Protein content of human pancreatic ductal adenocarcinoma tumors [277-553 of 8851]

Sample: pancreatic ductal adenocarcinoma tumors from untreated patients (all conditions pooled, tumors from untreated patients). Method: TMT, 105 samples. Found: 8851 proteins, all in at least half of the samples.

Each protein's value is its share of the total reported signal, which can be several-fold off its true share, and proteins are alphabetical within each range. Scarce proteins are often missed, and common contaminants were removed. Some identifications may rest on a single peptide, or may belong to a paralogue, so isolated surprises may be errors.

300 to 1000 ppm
A1BG (Alpha-1B-glycoprotein); AARS1 (Alanine--tRNA ligase, cytoplasmic); ACAA2 (3-ketoacyl-CoA thiolase, mitochondrial); ACAT1 (Acetyl-CoA acetyltransferase, mitochondrial); ACO2 (Aconitate hydratase, mitochondrial); ACTB (Actin, cytoplasmic 1); ACTR2 (Actin-related protein 2); ADH1B (All-trans-retinol dehydrogenase [NAD(+)] ADH1B); AEBP1 (Adipocyte enhancer-binding protein 1); AGR2 (Anterior gradient protein 2 homolog); AHCY (Adenosylhomocysteinase); AKR1B1 (Aldo-keto reductase family 1 member B1); ALDH2 (Aldehyde dehydrogenase, mitochondrial); AMBP (Protein AMBP); AMY2A (Pancreatic alpha-amylase); ANP32A (Acidic leucine-rich nuclear phosphoprotein 32 family member A); ANXA11 (Annexin A11).
ANXA7 (Annexin A7); APCS (Serum amyloid P-component); APOA4 (Apolipoprotein A-IV); APOC1 (Apolipoprotein C-I); APOD (Apolipoprotein D); APOE (Apolipoprotein E); ARCN1 (Coatomer subunit delta); ARHGAP1 (Rho GTPase-activating protein 1); ARPC2 (Actin-related protein 2/3 complex subunit 2); ATIC (Bifunctional purine biosynthesis protein ATIC); ATP5F1C (ATP synthase F(1) complex subunit gamma, mitochondrial); ATP5IF1 (ATPase inhibitor, mitochondrial); ATP6V1A (V-type proton ATPase catalytic subunit A); AZGP1 (Zinc-alpha-2-glycoprotein); BCAP31 (B-cell receptor-associated protein 31); BLVRB (Flavin reductase (NADPH)); BZW1 (eIF5-mimic protein 2).
C4BPA (C4b-binding protein alpha chain); C7 (Complement component C7); C9 (Complement component C9); CALU (Calumenin); CAPN1 (Calpain-1 catalytic subunit); CAPN2 (Calpain-2 catalytic subunit); CAPNS1 (Calpain small subunit 1); CAPZA1 (F-actin-capping protein subunit alpha-1); CAVIN3 (Caveolae-associated protein 3); CBR1 (Carbonyl reductase [NADPH] 1); CCT3 (T-complex protein 1 subunit gamma); CCT5 (T-complex protein 1 subunit epsilon); CCT6A (T-complex protein 1 subunit zeta); CCT7 (T-complex protein 1 subunit eta); CCT8 (T-complex protein 1 subunit theta); CEL (Bile salt-activated lipase); CELA2A (Chymotrypsin-like elastase family member 2A).
CKAP4 (Cytoskeleton-associated protein 4); CLIC4 (Chloride intracellular channel protein 4); CLTA (Clathrin light chain A); CLTB (Clathrin light chain B); CNBP (CCHC-type zinc finger nucleic acid binding protein); COL18A1 (Collagen alpha-1(XVIII) chain); COL6A2 (Collagen alpha-2(VI) chain); COMP (Cartilage oligomeric matrix protein); COPA (Coatomer subunit alpha); COPB2 (Coatomer subunit beta'); CORO1B (Coronin-1B); CORO1C (Coronin-1C); CRIP2 (Cysteine-rich protein 2); CRYZ (Quinone oxidoreductase); CS (Citrate synthase, mitochondrial); CSRP2 (Cysteine and glycine-rich protein 2); CSTB (Cystatin-B).
CTNND1 (Catenin delta-1); CTSB (Cathepsin B); CTSZ (Cathepsin Z); DARS1 (Aspartate--tRNA ligase, cytoplasmic); DBI (Acyl-CoA-binding protein); DBNL (Drebrin-like protein); DDX1 (ATP-dependent RNA helicase DDX1); DDX17 (Probable ATP-dependent RNA helicase DDX17); DDX39B (Spliceosome RNA helicase DDX39B); DDX42 (ATP-dependent RNA helicase DDX42); DES (Desmin); DLD (Dihydrolipoyl dehydrogenase, mitochondrial); DMBT1 (Scavenger receptor cysteine-rich domain-containing protein DMBT1); DSP (Desmoplakin); DYNC1H1 (Cytoplasmic dynein 1 heavy chain 1); ECH1 (Delta(3,5)-Delta(2,4)-dienoyl-CoA isomerase, mitochondrial); ECHS1 (Enoyl-CoA hydratase, mitochondrial).
EFEMP1 (EGF-containing fibulin-like extracellular matrix protein 1); EIF3A (Eukaryotic translation initiation factor 3 subunit A); EIF4B (Eukaryotic translation initiation factor 4B); EPPK1 (Epiplakin); ERP29 (Endoplasmic reticulum resident protein 29); ERP44 (Endoplasmic reticulum resident protein 44); ESD (S-formylglutathione hydrolase); ETFA (Electron transfer flavoprotein subunit alpha, mitochondrial); F2 (Prothrombin); FABP5 (Fatty acid-binding protein 5); FBLN5 (Fibulin-5); FBN1 (Fibrillin-1); FBP1 (Fructose-1,6-bisphosphatase 1); FHL1 (Four and a half LIM domains protein 1); FKBP3 (Peptidyl-prolyl cis-trans isomerase FKBP3); FUBP1 (Far upstream element-binding protein 1); GARS1 (Glycine--tRNA ligase).
GLO1 (Lactoylglutathione lyase); GORASP2 (Golgi reassembly-stacking protein 2); GOT2 (Aspartate aminotransferase, mitochondrial); GPX3 (Glutathione peroxidase 3); GRN (Progranulin); GSR (Glutathione reductase, mitochondrial); H1-10 (Histone H1.10); H1-4 (Histone H1.4); HADHB (Trifunctional enzyme subunit beta, mitochondrial); HDLBP (Vigilin); HEXB (Beta-hexosaminidase subunit beta); HINT1 (Adenosine 5'-monophosphoramidase HINT1); HK1 (Hexokinase-1); HMGB1 (High mobility group protein B1); HNRNPA0 (Heterogeneous nuclear ribonucleoprotein A0); HNRNPAB (Heterogeneous nuclear ribonucleoprotein A/B); HNRNPC (Heterogeneous nuclear ribonucleoproteins C1/C2).
HNRNPDL (Heterogeneous nuclear ribonucleoprotein D-like); HNRNPF (Heterogeneous nuclear ribonucleoprotein F); HNRNPL (Heterogeneous nuclear ribonucleoprotein L); HP1BP3 (Heterochromatin protein 1-binding protein 3); HRG (Histidine-rich glycoprotein); HSPA9 (Stress-70 protein, mitochondrial); HSPE1 (10 kDa heat shock protein, mitochondrial); HYOU1 (Hypoxia up-regulated protein 1); IDH2 (Isocitrate dehydrogenase [NADP], mitochondrial); IFI30 (Gamma-interferon-inducible lysosomal thiol reductase); IGHG4 (Immunoglobulin heavy constant gamma 4); IGKV4-1 (Immunoglobulin kappa variable 4-1); ILF3 (Interleukin enhancer-binding factor 3); ILK (Scaffold protein ILK); ITGB1 (Integrin beta-1); JCHAIN (Immunoglobulin J chain); KHDRBS1 (KH domain-containing, RNA-binding, signal transduction-associated protein 1).
KHSRP (Far upstream element-binding protein 2); KTN1 (Kinectin); LAMA4 (Laminin subunit alpha-4); LAMB1 (Laminin subunit beta-1); LAMP1 (Lysosome-associated membrane glycoprotein 1); LDHB (L-lactate dehydrogenase B chain); LIMA1 (LIM domain and actin-binding protein 1); LPP (Lipoma-preferred partner); LRRC59 (Leucine-rich repeat-containing protein 59); LSP1 (Lymphocyte-specific protein 1); LTA4H (Leukotriene A-4 hydrolase); LTBP2 (Latent-transforming growth factor beta-binding protein 2); MACF1 (Microtubule-actin cross-linking factor 1, isoforms 1/2/3/4/5); MACROH2A1 (Core histone macro-H2A.1); MFAP4 (Microfibril-associated glycoprotein 4); MGST3 (Glutathione S-transferase 3, mitochondrial); MIA3 (Transport and Golgi organization protein 1 homolog).
MTHFD1 (C-1-tetrahydrofolate synthase, cytoplasmic); MTPN (Myotrophin); MUC5AC (Mucin-5AC); MYDGF (Myeloid-derived growth factor); MYH14 (Myosin-14); MYL9 (Myosin regulatory light polypeptide 9); MYO1C (Unconventional myosin-Ic); MYOF (Myoferlin); NAMPT (Nicotinamide phosphoribosyltransferase); NANS (N-acetylneuraminate-9-phosphate synthase); NDUFA4 (Cytochrome c oxidase subunit NDUFA4); NEXN (Nexilin); NID1 (Nidogen-1); NID2 (Nidogen-2); NNMT (Nicotinamide N-methyltransferase); NPC2 (NPC intracellular cholesterol transporter 2); NUCKS1 (Nuclear ubiquitous casein and cyclin-dependent kinase substrate 1).
NUMA1 (Nuclear mitotic apparatus protein 1); NUTF2 (Nuclear transport factor 2); ORM2 (Alpha-1-acid glycoprotein 2); PA2G4 (Proliferation-associated protein 2G4); PCBP1 (Poly(rC)-binding protein 1); PCNP (PEST proteolytic signal-containing nuclear protein); PCOLCE (Procollagen C-endopeptidase enhancer 1); PDCD6IP (Programmed cell death 6-interacting protein); PDLIM1 (PDZ and LIM domain protein 1); PGAM1 (Phosphoglycerate mutase 1); PHB1 (Prohibitin 1); PHPT1 (14 kDa phosphohistidine phosphatase); PLG (Plasminogen); PML (Protein PML); PPA1 (Inorganic pyrophosphatase); PPL (Periplakin); PPP2R1A (Serine/threonine-protein phosphatase 2A 65 kDa regulatory subunit A alpha isoform).
PRDX3 (Thioredoxin-dependent peroxide reductase, mitochondrial); PRDX4 (Peroxiredoxin-4); PRKAR2A (cAMP-dependent protein kinase type II-alpha regulatory subunit); PRKCSH (Glucosidase 2 subunit beta); PRPF19 (Pre-mRNA-processing factor 19); PSMA1 (Proteasome subunit alpha type-1); PSMA3 (Proteasome subunit alpha type-3); PSMA4 (Proteasome subunit alpha type-4); PSMA6 (Proteasome subunit alpha type-6); PSMA7 (Proteasome subunit alpha type-7); PSMD11 (26S proteasome non-ATPase regulatory subunit 11); PSME2 (Proteasome activator complex subunit 2); PTGES3 (Prostaglandin E synthase 3); PTMS (Parathymosin); PURB (Transcriptional regulator protein Pur-beta); PXN (Paxillin); RAB1A (Ras-related protein Rab-1A).
RAB1B (Ras-related protein Rab-1B); RAD23B (UV excision repair protein RAD23 homolog B); RALY (RNA-binding protein Raly); RBMX (RNA-binding motif protein, X chromosome); REG1A (Lithostathine-1-alpha); RNH1 (Ribonuclease inhibitor); RPL10A (Large ribosomal subunit protein uL1); RPL12 (Large ribosomal subunit protein uL11); RPL13A (Large ribosomal subunit protein uL13); RPL18A (Large ribosomal subunit protein eL20); RPL23A (Large ribosomal subunit protein uL23); RPL27 (Large ribosomal subunit protein eL27); RPL28 (Large ribosomal subunit protein eL28); RPL30 (Large ribosomal subunit protein eL30); RPL31 (Large ribosomal subunit protein eL31); RPL34 (Large ribosomal subunit protein eL34); RPL6 (Large ribosomal subunit protein eL6).
RPL7 (Large ribosomal subunit protein uL30); RPL8 (Large ribosomal subunit protein uL2); RPS12 (Small ribosomal subunit protein eS12); RPS13 (Small ribosomal subunit protein uS15); RPS14 (Small ribosomal subunit protein uS11); RPS15A (Small ribosomal subunit protein uS8); RPS18 (Small ribosomal subunit protein uS13); RPS21 (Small ribosomal subunit protein eS21); RPS25 (Small ribosomal subunit protein eS25); RPS26 (Small ribosomal subunit protein eS26); RPS8 (Small ribosomal subunit protein eS8); RPS9 (Small ribosomal subunit protein uS4); RPSA (Small ribosomal subunit protein uS2); RSU1 (Ras suppressor protein 1); S100A12 (Protein S100-A12); S100A13 (Protein S100-A13); S100P (Protein S100-P).
SCP2 (Sterol carrier protein 2); SEPTIN9 (Septin-9); SERBP1 (SERPINE1 mRNA-binding protein 1); SFN (14-3-3 protein sigma); SLC25A3 (Solute carrier family 25 member 3); SND1 (Staphylococcal nuclease domain-containing protein 1); SNRPD2 (Small nuclear ribonucleoprotein Sm D2); SRI (Sorcin); SRP14 (Signal recognition particle 14 kDa protein); SRP9 (Signal recognition particle 9 kDa protein); SRSF2 (Serine/arginine-rich splicing factor 2); SST (Somatostatin); ST13 (Hsc70-interacting protein); SUCLG1 (Succinate--CoA ligase [ADP/GDP-forming] subunit alpha, mitochondrial); SYNCRIP (Heterogeneous nuclear ribonucleoprotein Q); TCP1 (T-complex protein 1 subunit alpha); TES (Testin).
TFG (Protein TFG); THRAP3 (Thyroid hormone receptor-associated protein 3); TMSB10 (Thymosin beta-10); TNS1 (Tensin-1); TPD52L2 (Tumor protein D54); TPT1 (Translationally-controlled tumor protein); TSPAN8 (Tetraspanin-8); TTR (Transthyretin); TUBB (Tubulin beta chain); TUFM (Elongation factor Tu, mitochondrial); UBE2N (Ubiquitin-conjugating enzyme E2 N); UCHL1 (Ubiquitin carboxyl-terminal hydrolase isozyme L1); UGP2 (UTP--glucose-1-phosphate uridylyltransferase); UQCRC1 (Cytochrome b-c1 complex subunit 1, mitochondrial); UQCRC2 (Cytochrome b-c1 complex subunit 2, mitochondrial); VASP (Vasodilator-stimulated phosphoprotein); VAT1 (Synaptic vesicle membrane protein VAT-1 homolog).
VDAC2 (Non-selective voltage-gated ion channel VDAC2); VPS35 (Vacuolar protein sorting-associated protein 35); XRCC6 (X-ray repair cross-complementing protein 6); YWHAH (14-3-3 protein eta); ZNRD2 (Protein ZNRD2).